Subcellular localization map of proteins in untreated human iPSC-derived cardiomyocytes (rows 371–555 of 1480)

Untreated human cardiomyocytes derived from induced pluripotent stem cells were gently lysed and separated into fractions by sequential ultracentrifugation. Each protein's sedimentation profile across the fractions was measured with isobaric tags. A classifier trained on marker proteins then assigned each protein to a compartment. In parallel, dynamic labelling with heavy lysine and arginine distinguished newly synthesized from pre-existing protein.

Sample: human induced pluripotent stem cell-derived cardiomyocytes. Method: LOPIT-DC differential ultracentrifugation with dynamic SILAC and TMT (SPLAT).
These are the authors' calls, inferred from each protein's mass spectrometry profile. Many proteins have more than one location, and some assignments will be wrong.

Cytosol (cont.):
{"gene_name": "PPIL1", "protein": "Peptidyl-prolyl cis-trans isomerase-like 1", "note": "UniProt gives nucleus"}
{"gene_name": "PPM1A", "protein": "Protein phosphatase 1A", "note": ""}
{"gene_name": "PPM1B", "protein": "Protein phosphatase 1B", "note": ""}
{"gene_name": "PPM1F", "protein": "Protein phosphatase 1F", "note": ""}
{"gene_name": "PPME1", "protein": "Protein phosphatase methylesterase 1", "note": ""}
{"gene_name": "PPP1R1A", "protein": "Protein phosphatase 1 regulatory subunit 1A", "note": ""}
{"gene_name": "PPP1R7", "protein": "Protein phosphatase 1 regulatory subunit 7", "note": "UniProt gives nucleus"}
{"gene_name": "PPP2CB", "protein": "Serine/threonine-protein phosphatase 2A catalytic subunit beta isoform", "note": ""}
{"gene_name": "PPP2R1A", "protein": "Serine/threonine-protein phosphatase 2A 65 kDa regulatory subunit A alpha isoform", "note": ""}
{"gene_name": "PPP2R2A", "protein": "Serine/threonine-protein phosphatase 2A 55 kDa regulatory subunit B alpha isoform", "note": ""}
{"gene_name": "PPP2R5A", "protein": "Serine/threonine-protein phosphatase 2A 56 kDa regulatory subunit alpha isoform", "note": ""}
{"gene_name": "PPP2R5D", "protein": "Serine/threonine-protein phosphatase 2A 56 kDa regulatory subunit delta isoform", "note": ""}
{"gene_name": "PPP2R5E", "protein": "Serine/threonine-protein phosphatase 2A 56 kDa regulatory subunit epsilon isoform", "note": ""}
{"gene_name": "PPP3CA", "protein": "Protein phosphatase 3 catalytic subunit alpha", "note": ""}
{"gene_name": "PPP3CB", "protein": "Serine/threonine-protein phosphatase 2B catalytic subunit beta isoform", "note": ""}
{"gene_name": "PPP4C", "protein": "Serine/threonine-protein phosphatase 4 catalytic subunit", "note": ""}
{"gene_name": "PPP5C", "protein": "Serine/threonine-protein phosphatase 5", "note": ""}
{"gene_name": "PPP6C", "protein": "Serine/threonine-protein phosphatase 6 catalytic subunit", "note": ""}
{"gene_name": "PPP6R3", "protein": "Serine/threonine-protein phosphatase 6 regulatory subunit 3", "note": ""}
{"gene_name": "PREP", "protein": "Prolyl endopeptidase", "note": ""}
{"gene_name": "PRKAA2", "protein": "5'-AMP-activated protein kinase catalytic subunit alpha-2", "note": ""}
{"gene_name": "PRKAB1", "protein": "5'-AMP-activated protein kinase subunit beta-1", "note": ""}
{"gene_name": "PRKACB", "protein": "cAMP-dependent protein kinase catalytic subunit beta", "note": ""}
{"gene_name": "PRKAG2", "protein": "5'-AMP-activated protein kinase subunit gamma-2", "note": ""}
{"gene_name": "PRKAR1A", "protein": "cAMP-dependent protein kinase type I-alpha regulatory subunit", "note": "UniProt gives cell membrane"}
{"gene_name": "PRKCA", "protein": "Protein kinase C alpha type", "note": ""}
{"gene_name": "PRMT1", "protein": "Protein arginine N-methyltransferase 1", "note": ""}
{"gene_name": "PRUNE1", "protein": "Exopolyphosphatase PRUNE1", "note": ""}
{"gene_name": "PSAT1", "protein": "Phosphoserine aminotransferase", "note": ""}
{"gene_name": "PSMD5", "protein": "26S proteasome non-ATPase regulatory subunit 5", "note": ""}
{"gene_name": "PSPH", "protein": "Phosphoserine phosphatase", "note": ""}
{"gene_name": "PTGR1", "protein": "Prostaglandin reductase 1", "note": ""}
{"gene_name": "PTGR2", "protein": "Prostaglandin reductase 2", "note": ""}
{"gene_name": "PTPN23", "protein": "Tyrosine-protein phosphatase non-receptor type 23", "note": ""}
{"gene_name": "PXN", "protein": "Paxillin", "note": ""}
{"gene_name": "QDPR", "protein": "Dihydropteridine reductase", "note": ""}
{"gene_name": "QPRT", "protein": "Nicotinate-nucleotide pyrophosphorylase [carboxylating]", "note": ""}
{"gene_name": "RAB3GAP1", "protein": "Rab3 GTPase-activating protein catalytic subunit", "note": ""}
{"gene_name": "RAB3IP", "protein": "Rab-3A-interacting protein", "note": ""}
{"gene_name": "RAB4A", "protein": "Ras-related protein Rab-4A", "note": ""}
{"gene_name": "RABEP1", "protein": "Rab GTPase-binding effector protein 1", "note": ""}
{"gene_name": "RABGAP1", "protein": "Rab GTPase-activating protein 1", "note": ""}
{"gene_name": "RABGGTA", "protein": "Geranylgeranyl transferase type-2 subunit alpha", "note": ""}
{"gene_name": "RANBP3", "protein": "Ran-binding protein 3", "note": ""}
{"gene_name": "RAP1GDS1", "protein": "Rap1 GTPase-GDP dissociation stimulator 1", "note": ""}
{"gene_name": "RBBP9", "protein": "Serine hydrolase RBBP9", "note": ""}
{"gene_name": "RBM12", "protein": "RNA-binding protein 12", "note": "UniProt gives nucleus"}
{"gene_name": "RBP1", "protein": "Retinol-binding protein 1", "note": ""}
{"gene_name": "RCSD1", "protein": "CapZ-interacting protein", "note": ""}
{"gene_name": "RELA", "protein": "Transcription factor p65", "note": ""}
{"gene_name": "RHEB", "protein": "GTP-binding protein Rheb", "note": ""}
{"gene_name": "RIC8A", "protein": "Chaperone Ric-8A", "note": ""}
{"gene_name": "RILPL1", "protein": "RILP-like protein 1", "note": ""}
{"gene_name": "RNF14", "protein": "E3 ubiquitin-protein ligase RNF14", "note": ""}
{"gene_name": "RNH1", "protein": "Ribonuclease inhibitor", "note": ""}
{"gene_name": "RNMT", "protein": "mRNA cap guanine-N(7) methyltransferase", "note": "UniProt gives nucleus"}
{"gene_name": "RNPEP", "protein": "Aminopeptidase B", "note": "UniProt gives secreted"}
{"gene_name": "RO60", "protein": "RNA-binding protein RO60", "note": ""}
{"gene_name": "RPA1", "protein": "Replication protein A 70 kDa DNA-binding subunit", "note": "UniProt gives nucleus and pml body"}
{"gene_name": "RPA3", "protein": "Replication protein A 14 kDa subunit", "note": "UniProt gives nucleus"}
{"gene_name": "RPRD1B", "protein": "Regulation of nuclear pre-mRNA domain-containing protein 1B", "note": "UniProt gives nucleus"}
{"gene_name": "RPS6KA3", "protein": "Ribosomal protein S6 kinase alpha-3", "note": ""}
{"gene_name": "RRM1", "protein": "Ribonucleoside-diphosphate reductase large subunit", "note": ""}
{"gene_name": "RTCA", "protein": "RNA 3'-terminal phosphate cyclase", "note": "UniProt gives nucleus and nucleoplasm"}
{"gene_name": "S100A4", "protein": "Protein S100-A4", "note": ""}
{"gene_name": "SAE1", "protein": "SUMO-activating enzyme subunit 1", "note": "UniProt gives nucleus"}
{"gene_name": "SARS1", "protein": "Serine--tRNA ligase, cytoplasmic", "note": ""}
{"gene_name": "SCRN1", "protein": "Secernin-1", "note": ""}
{"gene_name": "SDSL", "protein": "Serine dehydratase-like", "note": ""}
{"gene_name": "SELENBP1", "protein": "Methanethiol oxidase", "note": ""}
{"gene_name": "SEPHS1", "protein": "Selenide, water dikinase 1", "note": ""}
{"gene_name": "SERPINB1", "protein": "Leukocyte elastase inhibitor", "note": ""}
{"gene_name": "SERPINB6", "protein": "Serpin B6", "note": ""}
{"gene_name": "SGTA", "protein": "Small glutamine-rich tetratricopeptide repeat-containing protein alpha", "note": ""}
{"gene_name": "SH3GL1", "protein": "Endophilin-A2", "note": ""}
{"gene_name": "SH3KBP1", "protein": "SH3 domain-containing kinase-binding protein 1", "note": ""}
{"gene_name": "SKP1", "protein": "S-phase kinase-associated protein 1", "note": ""}
{"gene_name": "SMS", "protein": "Spermine synthase", "note": ""}
{"gene_name": "SMYD1", "protein": "Histone-lysine N-methyltransferase SMYD1", "note": ""}
{"gene_name": "SMYD2", "protein": "N-lysine methyltransferase SMYD2", "note": ""}
{"gene_name": "SMYD5", "protein": "Protein-lysine N-trimethyltransferase SMYD5", "note": ""}
{"gene_name": "SNAP91", "protein": "Clathrin coat assembly protein AP180", "note": "UniProt gives cell membrane and membrane"}
{"gene_name": "SNF8", "protein": "Vacuolar-sorting protein SNF8", "note": ""}
{"gene_name": "SNX1", "protein": "Sorting nexin-1", "note": "UniProt gives endosome membrane and Golgi"}
{"gene_name": "SNX9", "protein": "Sorting nexin-9", "note": ""}
{"gene_name": "SORD", "protein": "Sorbitol dehydrogenase", "note": "UniProt gives mitochondrion and cell projection"}
{"gene_name": "SPAG9", "protein": "C-Jun-amino-terminal kinase-interacting protein 4", "note": ""}
{"gene_name": "SRM", "protein": "Spermidine synthase", "note": ""}
{"gene_name": "SRP9", "protein": "Signal recognition particle 9 kDa protein", "note": ""}
{"gene_name": "SRR", "protein": "Serine racemase", "note": ""}
{"gene_name": "SSRP1", "protein": "FACT complex subunit SSRP1", "note": "UniProt gives nucleus and nucleolus"}
{"gene_name": "STAMBP", "protein": "STAM-binding protein", "note": ""}
{"gene_name": "STAT1", "protein": "Signal transducer and activator of transcription 1-alpha/beta", "note": ""}
{"gene_name": "STAT3", "protein": "Signal transducer and activator of transcription 3", "note": ""}
{"gene_name": "STK3", "protein": "Serine/threonine-protein kinase 3", "note": ""}
{"gene_name": "STK39", "protein": "STE20/SPS1-related proline-alanine-rich protein kinase", "note": ""}
{"gene_name": "STRAP", "protein": "Serine-threonine kinase receptor-associated protein", "note": ""}
{"gene_name": "SUGT1", "protein": "Protein SGT1 homolog", "note": ""}
{"gene_name": "SUPT16H", "protein": "FACT complex subunit SPT16", "note": "UniProt gives nucleus and chromosome"}
{"gene_name": "SWAP70", "protein": "Switch-associated protein 70", "note": ""}
{"gene_name": "SYMPK", "protein": "Symplekin", "note": ""}
{"gene_name": "SYNRG", "protein": "Synergin gamma", "note": ""}
{"gene_name": "TAB1", "protein": "TGF-beta-activated kinase 1 and MAP3K7-binding protein 1", "note": ""}
{"gene_name": "TACC2", "protein": "Transforming acidic coiled-coil-containing protein 2", "note": ""}
{"gene_name": "TALDO1", "protein": "Transaldolase", "note": ""}
{"gene_name": "TARS1", "protein": "Threonine--tRNA ligase 1, cytoplasmic", "note": ""}
{"gene_name": "TATDN1", "protein": "Deoxyribonuclease TATDN1", "note": "UniProt gives nucleus"}
{"gene_name": "TBCD", "protein": "Tubulin-specific chaperone D", "note": ""}
{"gene_name": "TBCE", "protein": "Tubulin-specific chaperone E", "note": ""}
{"gene_name": "TBCEL", "protein": "Tubulin-specific chaperone cofactor E-like protein", "note": ""}
{"gene_name": "TES", "protein": "Testin", "note": ""}
{"gene_name": "THOP1", "protein": "Thimet oligopeptidase", "note": ""}
{"gene_name": "THUMPD1", "protein": "THUMP domain-containing protein 1", "note": ""}
{"gene_name": "THYN1", "protein": "Thymocyte nuclear protein 1", "note": "UniProt gives nucleus"}
{"gene_name": "TIGAR", "protein": "Fructose-2,6-bisphosphatase TIGAR", "note": ""}
{"gene_name": "TIPRL", "protein": "TIP41-like protein", "note": ""}
{"gene_name": "TKFC", "protein": "Triokinase/FMN cyclase", "note": ""}
{"gene_name": "TNPO2", "protein": "Transportin-2", "note": ""}
{"gene_name": "TOM1", "protein": "Target of Myb1 membrane trafficking protein", "note": ""}
{"gene_name": "TPMT", "protein": "Thiopurine S-methyltransferase", "note": ""}
{"gene_name": "TRIM28", "protein": "Transcription intermediary factor 1-beta", "note": "UniProt gives nucleus"}
{"gene_name": "TRIP13", "protein": "Pachytene checkpoint protein 2 homolog", "note": ""}
{"gene_name": "TSC22D4", "protein": "TSC22 domain family protein 4", "note": ""}
{"gene_name": "TSG101", "protein": "Tumor susceptibility gene 101 protein", "note": ""}
{"gene_name": "TSN", "protein": "Translin", "note": ""}
{"gene_name": "TSNAX", "protein": "Translin-associated protein X", "note": ""}
{"gene_name": "TUBA1C", "protein": "Tubulin alpha-1C chain", "note": ""}
{"gene_name": "TUBA4A", "protein": "Tubulin alpha-4A chain", "note": ""}
{"gene_name": "TUBB2A", "protein": "Tubulin beta-2A chain", "note": ""}
{"gene_name": "TUBB2B", "protein": "Tubulin beta-2B chain", "note": ""}
{"gene_name": "TUBB3", "protein": "Tubulin beta-3 chain", "note": ""}
{"gene_name": "TUBB6", "protein": "Tubulin beta-6 chain", "note": ""}
{"gene_name": "TWF1", "protein": "Twinfilin-1", "note": ""}
{"gene_name": "TXNRD1", "protein": "Thioredoxin reductase 1, cytoplasmic", "note": ""}
{"gene_name": "UBA1", "protein": "Ubiquitin-like modifier-activating enzyme 1", "note": ""}
{"gene_name": "UBA2", "protein": "SUMO-activating enzyme subunit 2", "note": ""}
{"gene_name": "UBA3", "protein": "NEDD8-activating enzyme E1 catalytic subunit", "note": ""}
{"gene_name": "UBA5", "protein": "Ubiquitin-like modifier-activating enzyme 5", "note": ""}
{"gene_name": "UBA6", "protein": "Ubiquitin-like modifier-activating enzyme 6", "note": ""}
{"gene_name": "UBE2G1", "protein": "Ubiquitin-conjugating enzyme E2 G1", "note": ""}
{"gene_name": "UBE2H", "protein": "Ubiquitin-conjugating enzyme E2 H", "note": ""}
{"gene_name": "UBE2I", "protein": "SUMO-conjugating enzyme UBC9", "note": ""}
{"gene_name": "UBE2K", "protein": "Ubiquitin-conjugating enzyme E2 K", "note": ""}
{"gene_name": "UBE2M", "protein": "NEDD8-conjugating enzyme Ubc12", "note": ""}
{"gene_name": "UBE2O", "protein": "(E3-independent) E2 ubiquitin-conjugating enzyme", "note": ""}
{"gene_name": "UBE2V2", "protein": "Ubiquitin-conjugating enzyme E2 variant 2", "note": ""}
{"gene_name": "UBE2Z", "protein": "Ubiquitin-conjugating enzyme E2 Z", "note": ""}
{"gene_name": "UBE4B", "protein": "Ubiquitin conjugation factor E4 B", "note": ""}
{"gene_name": "UBFD1", "protein": "Ubiquitin domain-containing protein UBFD1", "note": ""}
{"gene_name": "UBL4A", "protein": "Ubiquitin-like protein 4A", "note": ""}
{"gene_name": "UBQLN2", "protein": "Ubiquilin-2", "note": ""}
{"gene_name": "UBXN1", "protein": "UBX domain-containing protein 1", "note": ""}
{"gene_name": "UCHL3", "protein": "Ubiquitin carboxyl-terminal hydrolase isozyme L3", "note": ""}
{"gene_name": "UFC1", "protein": "Ubiquitin-fold modifier-conjugating enzyme 1", "note": ""}
{"gene_name": "UGDH", "protein": "UDP-glucose 6-dehydrogenase", "note": ""}
{"gene_name": "UNC45A", "protein": "Protein unc-45 homolog A", "note": ""}
{"gene_name": "UNC45B", "protein": "Protein unc-45 homolog B", "note": ""}
{"gene_name": "UROD", "protein": "Uroporphyrinogen decarboxylase", "note": ""}
{"gene_name": "USP13", "protein": "Ubiquitin carboxyl-terminal hydrolase 13", "note": ""}
{"gene_name": "USP15", "protein": "Ubiquitin carboxyl-terminal hydrolase 15", "note": ""}
{"gene_name": "USP28", "protein": "Ubiquitin carboxyl-terminal hydrolase 28", "note": "UniProt gives nucleus and nucleoplasm"}
{"gene_name": "USP5", "protein": "Ubiquitin carboxyl-terminal hydrolase 5", "note": ""}
{"gene_name": "VPS25", "protein": "Vacuolar protein-sorting-associated protein 25", "note": ""}
{"gene_name": "VPS36", "protein": "Vacuolar protein-sorting-associated protein 36", "note": ""}
{"gene_name": "VPS4A", "protein": "Vacuolar protein sorting-associated protein 4A", "note": ""}
{"gene_name": "VPS4B", "protein": "Vacuolar protein sorting-associated protein 4B", "note": "UniProt gives late endosome membrane"}
{"gene_name": "VTA1", "protein": "Vacuolar protein sorting-associated protein VTA1 homolog", "note": ""}
{"gene_name": "VWA5A", "protein": "von Willebrand factor A domain-containing protein 5A", "note": ""}
{"gene_name": "WARS1", "protein": "Tryptophan--tRNA ligase, cytoplasmic", "note": ""}
{"gene_name": "WASHC5", "protein": "WASH complex subunit 5", "note": ""}
{"gene_name": "WDR1", "protein": "WD repeat-containing protein 1", "note": ""}
{"gene_name": "WDR44", "protein": "WD repeat-containing protein 44", "note": ""}
{"gene_name": "WNK1", "protein": "Serine/threonine-protein kinase WNK1", "note": ""}
{"gene_name": "XPNPEP1", "protein": "Xaa-Pro aminopeptidase 1", "note": ""}
{"gene_name": "XPO1", "protein": "Exportin-1", "note": ""}
{"gene_name": "XPO4", "protein": "Exportin-4", "note": ""}
{"gene_name": "XPO7", "protein": "Exportin-7", "note": ""}
{"gene_name": "XPOT", "protein": "Exportin-T", "note": ""}
{"gene_name": "XRCC6", "protein": "X-ray repair cross-complementing protein 6", "note": ""}
{"gene_name": "YAP1", "protein": "Transcriptional coactivator YAP1", "note": ""}
{"gene_name": "YARS1", "protein": "Tyrosine--tRNA ligase, cytoplasmic", "note": ""}
{"gene_name": "YKT6", "protein": "Synaptobrevin homolog YKT6", "note": ""}
{"gene_name": "YWHAB", "protein": "14-3-3 protein beta/alpha", "note": ""}
{"gene_name": "YWHAH", "protein": "14-3-3 protein eta", "note": ""}
{"gene_name": "ZRANB2", "protein": "Zinc finger Ran-binding domain-containing protein 2", "note": "UniProt gives nucleus"}